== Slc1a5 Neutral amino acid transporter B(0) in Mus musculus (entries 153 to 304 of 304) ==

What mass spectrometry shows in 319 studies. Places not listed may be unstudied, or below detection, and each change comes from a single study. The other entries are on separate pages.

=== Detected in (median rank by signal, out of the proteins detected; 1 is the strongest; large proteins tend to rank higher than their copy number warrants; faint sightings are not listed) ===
  blood myeloid cells: rank 4100 of 6000 (1 study)
  spinal cord macrophages: rank 4900 of 8400 (1 study)
  CGR8 cells: rank 4200 of 6000 (1 study)
  posterior presomitic mesoderm: rank 4800 of 7400 (1 study)
  primary neurons: rank 5500 of 9200 (1 study)
  MIN6 cells: rank 5500 of 8300 (1 study)
  ovary: rank 5400 of 7900 (1 study)

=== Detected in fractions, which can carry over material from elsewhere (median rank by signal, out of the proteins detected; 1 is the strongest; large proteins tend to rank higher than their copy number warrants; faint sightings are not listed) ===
  M1 myeloid leukemia cells, cell surface: rank 19 of 800 (1 study)
  4T1 cells, small extracellular vesicles: rank 88 of 3300 (2 studies, 74 to 100)
  cytotoxic T cells, extracellular vesicles: rank 54 of 1100 (2 studies, 25 to 83)
  T-cell blasts, T-cell immunological synaptosomes: rank 130 of 3300 (1 study)
  K7M2 cells, extracellular vesicles: rank 74 of 700 (1 study)
  4T1 cells, microvesicles: rank 63 of 460 (1 study)
  COPI vesicles: rank 70 of 560 (1 study)
  adipocytes, extracellular vesicles: rank 130 of 1800 (1 study)
  B16-F10 cells, extracellular vesicles: rank 120 of 1400 (2 studies, 110 to 140)
  embryonic stem cells, cell surface: rank 110 of 1000 (1 study)
  B16-F1R2 cells, extracellular vesicles: rank 150 of 1500 (1 study)
  B16-F1 cells, extracellular vesicles: rank 160 of 1500 (1 study)
  T-cell blasts, exosomes: rank 280 of 3100 (1 study)
  RAW264.7 cells, phagosomes: rank 260 of 2800 (1 study)
  67NR cells, extracellular vesicles: rank 110 of 510 (1 study)
  brain endothelial cells, extracellular vesicles: rank 360 of 4900 (1 study)
  E0771 LM2 cells, plasma membrane: rank 290 of 3300 (1 study)
  cultured cancer cell lines, extracellular vesicles: rank 190 of 1400 (1 study)
  gonadal white adipocytes, culture medium: rank 440 of 6900 (1 study)
  MH-S cells, extracellular vesicles: rank 390 of 4300 (1 study)
  4T1 cells, big extracellular vesicles: rank 160 of 620 (1 study)
  3T3-J2 fibroblasts, culture medium: rank 220 of 1100 (1 study)
  bone marrow, membranes: rank 620 of 8500 (1 study)
  mesothelial cells, membranes: rank 540 of 6000 (1 study)
  RAW264.7 cells, exosomes: rank 220 of 790 (1 study)
  splenic dendritic cells, plasma membrane: rank 330 of 1400 (1 study)
  4T1 cells, extracellular vesicles: rank 290 of 1100 (1 study)
  brown adipocytes, mitochondria: rank 670 of 3200 (1 study)
  J774 macrophages, light membranes: rank 680 of 3100 (1 study)
  dermal microvascular endothelial cells, extracellular vesicles: rank 720 of 3300 (1 study)
  bone marrow-derived dendritic cells, phagosomes: rank 640 of 2300 (1 study)
  brown adipose tissue, mitochondria: rank 960 of 4300 (1 study)

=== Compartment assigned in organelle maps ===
  plasma membrane: E14TG2a cells

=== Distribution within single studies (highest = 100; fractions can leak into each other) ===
  BV-2 cells 100, cultured microglia 8
  kidney 100, liver 21, brain 21
  subcutaneous white adipose tissue 100, gonadal adipose tissue 91, spleen 22, bone marrow 18, down to small intestine 8
  sciatic nerve 100, paw skin 48, dorsal root ganglion 34
  fractions of neural stem cells: nucleus 100, whole 65, cytosol 29
  fractions of 4T1 cells: motile vesicles 100, small extracellular vesicles 66, blebbisomes 23, large extracellular vesicles 21, down to 2800 g pellet 20

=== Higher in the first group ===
  LPS + IL-4 stimulation vs naive [primary B cells from mouse lymph nodes, activated in culture]: 4.9-fold (n=3)
  activated vs naive [primary B cells from mouse lymph nodes]: 5-fold (n=3)
  LPS and IL-4 (24 h) vs naive [CD19+ B cells sorted from lymph nodes of adult C57BL/6 mice]: 3.4-fold (n=3)
  anti-CD40 (40 h) vs naive [B cells purified from lymph nodes of adult C57BL/6 mice]: 1.7-fold (n=3)
  anti-CD40 + IL-4 (40 h) vs naive [B cells purified from lymph nodes of adult C57BL/6 mice]: 2.7-fold (n=3)
  anti-IgM (40 h) vs naive [B cells purified from lymph nodes of adult C57BL/6 mice]: 3.2-fold (n=3)
  anti-IgM + anti-CD40 (40 h) vs naive [B cells purified from lymph nodes of adult C57BL/6 mice]: 3.6-fold (n=3); this study has 2 more such comparisons
  LPS plus dexamethasone vs LPS alone (24 h) [bone marrow-derived macrophages differentiated in vitro with M-CSF from C57BL/6J mice]: 1.6-fold (n=4)
  CD3/CD28 activation for 24 h vs non-stimulated, empty vector [primary CD4+ T cells from mice transduced with an empty vector]: 1.7-fold (n=4)
  CD3/CD28 activation for 48 h vs non-stimulated, empty vector [primary CD4+ T cells from mice transduced with an empty vector]: 1.8-fold (n=4)
  CD3/CD28 stimulation for 48 h vs not stimulated, Foxk1 knockout [CD8+ T cells from wild-type mice]: 7-fold (n=4)
  CYLD-deficient vs wild-type, day 4 of reprogramming [mouse embryonic fibroblasts and early iPSC colonies during reprogramming with Yamanaka factors]: 1.6-fold (n=3)
  day 3 vs day 0 of reprogramming, wild-type [mouse embryonic fibroblasts and early iPSC colonies during reprogramming with Yamanaka factors]: 4-fold (n=3)
  day 3 vs day 0 of reprogramming, CYLD-deficient [mouse embryonic fibroblasts and early iPSC colonies during reprogramming with Yamanaka factors]: 2.5-fold (n=3)
  Elp3 knockout vs control, both DMSO [mouse EPP2 pancreatic cancer cells with doxycycline-induced Cas9]: 1.7-fold (n=5)
  Elp3 knockout vs control, both with 50 nM rapamycin [mouse EPP2 pancreatic cancer cells with doxycycline-induced Cas9]: 1.8-fold (n=5)
  48 h vs 0 h [mouse embryonic stem cell-derived gastruloids]: 1.5-fold (n=3)
  72 h vs 0 h [mouse embryonic stem cell-derived gastruloids]: 1.7-fold (n=3)
  heterozygous Chchd10 mutant knock-in vs wild type [heart tissue of mice]: 1.5-fold (n=4)
  Kras G12D induction (doxycycline 24 h) vs uninduced [RNA-crosslinked protein interface fraction (OOPS) of mouse iKras pancreatic ductal adenocarcinoma cells]: 1.6-fold (n=6)
  Coxiella burnetii infection vs uninfected [extracellular vesicles from J774 mouse macrophage cultures]: 1.8-fold
  anti-THSD7A IgG vs control IgG, in wild-type mice [isolated glomeruli of mice]: 1.6-fold (n=7)
  CDAHFD vs regular chow [liver of mice]: 1.9-fold (n=6)
  32 °C vs 37 °C, both in 350 mOsm/l medium [quiescent primary lung fibroblasts from mice, grown to confluence in culture]: 1.6-fold (n=2)
  IL-4 and IL-33 vs untreated [cultured primary mouse mast cells]: 1.8-fold (n=4)
  IgE, IL-4 and IL-33 vs untreated [cultured primary mouse mast cells]: 1.6-fold (n=4)
  osmotic stress (sucrose 450 mosm/L, 24 h) vs control medium, both mock transfected [mouse embryonic fibroblast (MEF) cells]: 1.5-fold (n=5)
  osmotic stress (sucrose 450 mosm/L, 24 h) vs control medium, both Bpgm knockdown [mouse embryonic fibroblast (MEF) cells]: 1.5-fold (n=5)
  valinomycin with oleic acid vs valinomycin alone [mouse NIH-3T3 fibroblasts]: 1.9-fold (n=3)
  cerulein-induced acute pancreatitis vs sham [pancreas of mice]: 1.6-fold (n=6)
  Mycobacterium abscessus infection vs uninfected [microvesicles isolated from culture medium of mouse RAW 264.7 macrophages]: 4-fold (n=3)
  Ube2h conditional knockout vs wild type [sorted blood reticulocytes of mice]: 1.4-fold (n=3)
  Pkp2 conditional knockout vs control [right ventricle of mice]: 1.4-fold (n=5)
  zygotene vs leptotene spermatocytes [sorted male germ cells from mouse testis]: quantified only in Zygotene (n=3)

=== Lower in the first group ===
  trametinib plus nintedanib (3 days) vs untreated [secreted proteins in concentrated culture supernatant of mouse 9091 pancreatic cancer cells]: quantified only in 9091 control (n=3)
  Myc knockout vs control [splenic follicular B cells from mice, sorted and activated in culture with anti-IgM and IL-4 for 24 h]: 1.9-fold (n=3)
  obese vs lean mice, ultracentrifugation-isolated AdEVs [adipocyte-derived extracellular vesicles from epididymal white adipose tissue of male C57BL/6J mice, isolated by ultracentrifugation]: 1.7-fold (n=4)
  obese vs lean mice, SEC-isolated AdEVs [adipocyte-derived extracellular vesicles from epididymal white adipose tissue of male C57BL/6J mice, isolated by size-exclusion chromatography]: 2.3-fold (n=4)
  LPS (10 ng/ml, 24 h) vs untreated [bone marrow-derived macrophages differentiated in vitro with M-CSF from C57BL/6J mice]: 2.4-fold (n=4)
  leukemia with heterozygous mutant IL7R vs control pro/pre-B cells [sorted CD45-intermediate B220-intermediate IgM-negative pro- and pre-B cell precursors from bone marrow of mice]: 1.6-fold (n=3)
  cold (6 °C) for 24 h vs thermoneutrality (30 °C) [crude mitochondrial fraction from brown adipose tissue of adult mice]: 1.6-fold (n=3)
  cold (6 °C) for 3 days vs thermoneutrality (30 °C) [crude mitochondrial fraction from brown adipose tissue of adult mice]: 2.2-fold (n=3)
  Zbed6 knockout vs wild type [C2C12 mouse myoblast cells]: 2.2-fold
  Igf2 GGCT motif deletion vs wild type [C2C12 mouse myoblast cell lysates]: 1.7-fold
  Ant2 knockout vs wild type [CD8 T cells from spleen of mice]: quantified only in Wild type (n=5)
  Cdc42 CRISPR deletion vs non-targeting control [OT-I cytotoxic T lymphocytes expanded in culture from mouse splenocytes]: 1.5-fold (n=4)
  CLPP siRNA vs non-targeting control siRNA [mouse embryonic fibroblasts]: 1.5-fold (n=4)
  48 h of epiblast-like cell induction vs untreated [mouse embryonic stem cells (E14TG2a) differentiated towards epiblast-like cells]: 1.8-fold (n=4)
  epiblast-like stem cells (72 h) vs 2iL ground state [mouse E14Tg2a embryonic stem cells]: 1.5-fold (n=3)
  2iL to serum/LIF for 1 day vs 2iL [mouse E14Tg2a embryonic stem cells]: 1.7-fold (n=3)
  2iL to serum/LIF for 3 days vs 2iL [mouse E14Tg2a embryonic stem cells]: 1.5-fold (n=3)
  2iL to serum/LIF for 7 days vs 2iL [mouse E14Tg2a embryonic stem cells]: 1.5-fold (n=3)
  epiblast-like cells (48 h differentiation) vs naive embryonic stem cells, both wild type [epiblast-like cells differentiated for 48 h from mouse J1 embryonic stem cells vs naive mouse J1 embryonic stem cells cultured in 2i/LIF]: 1.6-fold (n=3)
  8 weeks high-fat diet vs 8 weeks regular chow [epididymal visceral white adipose tissue of mice]: 3-fold (n=5)
  4 weeks high-fat diet then 4 weeks chow vs 8 weeks regular chow [epididymal visceral white adipose tissue of mice]: 3.7-fold (n=5)
  120 h vs 0 h [mouse embryonic stem cell-derived gastruloids]: 1.9-fold (n=3)
  medium from Atg7 knockout adipocytes vs medium from wild type adipocytes, both on high-fat diet [medium conditioned for 24 h by gonadal white adipose tissue adipocytes from high-fat-diet-fed mice]: 2.6-fold (n=4)
  transfected Kdo2-lipid A (1 ng/mL, 24 h) vs untreated [immortalized bone-marrow-derived macrophages from mice]: 2.6-fold (n=3)
  Pam3CSK4 priming then transfected Kdo2-lipid A vs untreated [immortalized bone-marrow-derived macrophages from mice]: 3.6-fold (n=3)
  differentiated enterocyte-like state (Wnt inhibition with IWP-2) vs crypt-like state (Wnt stimulation with CHIR99021) [mini-gut organoids grown from mouse Lgr5+ intestinal stem cells in Matrigel]: 2.7-fold (n=3)
  differentiated (Wnt inhibition, IWP-2) vs crypt-like (Wnt stimulation, CHIR99021) [mini-gut organoids grown in Matrigel from mouse Lgr5+ intestinal stem cells]: 2.7-fold (n=3)
  4-OHT-induced Cdk8 deletion (Cdk8/19 knockout) vs ethanol vehicle [small intestinal organoids from VillinCreER T2 Cdk8 flox/flox Cdk19 knockout mice]: 1.7-fold (n=3)
  450 mOsm/l medium vs 350 mOsm/l control, both at 37 °C [quiescent primary lung fibroblasts from mice, grown to confluence in culture]: 2.2-fold (n=2)
  Neisseria OMVs (50 µg/mL, 24 h) vs PBS [mouse macrophages in culture]: 3-fold (n=3)
  GCN2iB vs DMSO, in normal arginine medium [mouse MBEC4 brain microvascular endothelial cells]: 2.5-fold (n=3)
  GCN2iB vs DMSO, in low arginine medium [mouse MBEC4 brain microvascular endothelial cells]: 2.2-fold (n=3)
  4F mini-oocytes (day 21) vs in vivo fully grown oocytes [oocyte-like cells (mini-oocytes) induced in culture from mouse embryonic stem cells vs fully grown oocytes collected from ovaries of mice]: quantified only in In vivo oocytes (n=3)
  8F mini-oocytes (day 21) vs in vivo fully grown oocytes [oocyte-like cells (mini-oocytes) induced in culture from mouse embryonic stem cells vs fully grown oocytes collected from ovaries of mice]: quantified only in In vivo oocytes (n=3)
  valinomycin vs vehicle [mouse NIH-3T3 fibroblasts]: 2.3-fold (n=3)
  smooth muscle-specific LRP1 knockout vs wild type [superior mesenteric artery of 14-week-old mice]: 2.5-fold (n=4)

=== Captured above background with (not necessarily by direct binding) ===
  FZD4-BioID pull-down vs GFP-BioID pull-down [streptavidin pull-downs of V5-FZD4-BioID from mouse bEnd.3 brain endothelial cells vs streptavidin pull-downs of GFP-BioID from mouse bEnd.3 brain endothelial cells]: 41-fold (n=2)
  TurboID-expressing cells vs untransduced cells, both with biotin and PBS [streptavidin pull-downs of biotinylated proteins from BV-2 mouse microglia expressing TurboID alone vs streptavidin pull-downs of biotinylated proteins from untransduced BV-2 mouse microglia]: quantified only in TurboID PBS (n=3)
  BACE1-BirA (24 h biotin) vs sham-transfected control (48 h biotin) [streptavidin pull-downs from mouse HT-22 hippocampal cells]: quantified only in BACE1-BirA 24 h (n=3)
  BACE1-BirA (48 h biotin) vs sham-transfected control (48 h biotin) [streptavidin pull-downs from mouse HT-22 hippocampal cells]: quantified only in BACE1-BirA 48 h (n=3)
  hydroxylamine-treated vs no-hydroxylamine control, untreated cells [acyl-biotin exchange pull-downs from immortalized mouse bone marrow-derived macrophages]: quantified only in untreated HA+ (n=3)
  hydroxylamine-treated vs no-hydroxylamine control, LPS-stimulated cells [acyl-biotin exchange pull-downs from immortalized mouse bone marrow-derived macrophages]: quantified only in LPS HA+ (n=3)

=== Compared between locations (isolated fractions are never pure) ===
  MoVes vs small EVs [extracellular vesicles from mouse 4T1 breast cancer cells]: 1.7-fold higher (n=3)
  MoVes vs large EVs [extracellular vesicles from mouse 4T1 breast cancer cells]: 4.1-fold higher (n=3)
  CD11b-high vs CD11b-low precursors, both from control mice [Mus musculus bone marrow monocytes]: 1.5-fold lower (n=4)
  brain capillary fraction vs whole brain lysate [Mus musculus]: 6.5-fold higher (n=4)
  dorsal spinal cord vs dorsal root ganglia [Mus musculus]: quantified only in DRG (n=6)
  villi vs crypts, both pair-fed [Mus musculus]: 3.2-fold lower (n=7)
  kidney vs brain [Mus musculus]: 4.8-fold higher (n=2)
  Lgr5-high cells vs Lgr5-low cells [Mus musculus]: 1.5-fold higher (n=12)
  nucleus vs whole cell input [mouse neural stem cells]: 1.5-fold higher (n=4)
  nucleus vs cytosol [mouse neural stem cells]: 3.1-fold higher (n=4)
  TIS vs parental cell lysate [Mus musculus T-cell blasts]: 30-fold higher (n=3)
  exosomes vs parental cell lysate [Mus musculus T-cell blasts]: 15-fold higher (n=3)
  TIS vs parental cell lysate [Mus musculus T-cell blasts]: 10-fold higher (n=3)
  exosomes vs parental cell lysate [Mus musculus T-cell blasts]: 41-fold higher (n=3)
  CD8+ vs CD4+ T-cell blast lysate [Mus musculus T-cell blasts]: 1.9-fold higher (n=3)

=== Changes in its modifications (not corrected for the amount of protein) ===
  K549 ubiquitination (K-GG remnant) (P51912): high-fat diet-induced obesity vs lean chow diet [epididymal white adipose tissue of male C57BL/6J mice]: 2.5-fold higher (n=3)
  S505 phosphorylation (P51912): dexamethasone vs untreated, both unstimulated [mouse 3T3-L1 adipocytes differentiated in culture]: 3.4-fold higher (n=4)
  S506 phosphorylation (P51912): dexamethasone vs untreated, both insulin-stimulated [mouse 3T3-L1 adipocytes differentiated in culture]: 2.2-fold higher (n=4)
  S506 phosphorylation (P51912): dexamethasone vs untreated, both unstimulated [mouse 3T3-L1 adipocytes differentiated in culture]: 1.9-fold higher (n=4)
  S506 phosphorylation (P51912): HBSS starvation (1 h) vs fed DMEM, in ULK1-re-expressing cells [ULK1/ULK2 double knockout mouse embryonic fibroblasts]: 1.7-fold higher (n=5)
  S518 phosphorylation (P51912): dexamethasone vs untreated, both insulin-stimulated [mouse 3T3-L1 adipocytes differentiated in culture]: 14-fold higher (n=4)
  S518 phosphorylation (P51912): dexamethasone vs untreated, both unstimulated [mouse 3T3-L1 adipocytes differentiated in culture]: 12-fold higher (n=4)
  S518 phosphorylation (P51912): HBSS starvation (1 h) vs fed DMEM, in ULK1-re-expressing cells [ULK1/ULK2 double knockout mouse embryonic fibroblasts]: 2.6-fold higher (n=5)
  S518 phosphorylation (P51912): etoposide (0.5 µM, 4 h) vs untreated [mouse embryonic stem cells grown in SILAC medium]: 1.8-fold lower (n=2)
  S518 phosphorylation (P51912): 4OHT induction of cRAF-ErT2 (2 h) vs non-induced, both with DMSO [Erk1-knockout, Erk2-null mouse embryonic stem cells expressing analogue-sensitive Erk2 Q103A and inducible cRAF-ErT2]: 1.6-fold higher (n=3)
  S518 phosphorylation (P51912): BVD-523 vs no inhibitor, wild-type Erk1, day 3 [mouse NIH3T3 cell clones stably expressing human Erk1]: 6.2-fold higher (n=3)
  S518 phosphorylation (P51912): Fgfr2 lacking exon 18 fused to Bicc1 vs full-length Fgfr2 fused to Bicc1 [mouse NMuMG mammary epithelial cells stably expressing the indicated construct]: 1.6-fold higher (n=3)
  S520 phosphorylation (UID55966): 0.1 Gy X-rays vs unirradiated, 0.5 h after irradiation [mouse IB10 embryonic stem cells]: 1.6-fold lower (n=6)
  S544 phosphorylation (P51912): HBSS starvation (1 h) vs fed DMEM, in ULK1-re-expressing cells [ULK1/ULK2 double knockout mouse embryonic fibroblasts]: 2-fold higher (n=5)
  S544 phosphorylation (P51912): human ULK1 re-expression vs vector control, both starved in HBSS [ULK1/ULK2 double knockout mouse embryonic fibroblasts]: 4.7-fold higher (n=5)